Dolichyl-diphosphooligosaccharide--protein glycosyltransferase 48 kDa subunit (APZ42_026324) in Daphnia magna

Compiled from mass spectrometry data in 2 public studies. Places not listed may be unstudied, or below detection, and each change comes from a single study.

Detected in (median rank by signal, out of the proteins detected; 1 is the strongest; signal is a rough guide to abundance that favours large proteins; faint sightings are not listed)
gut	#240 of 5000 (1 study)
whole body	#350 of 4400 (1 study)
whole organism	#300 of 2300 (1 study)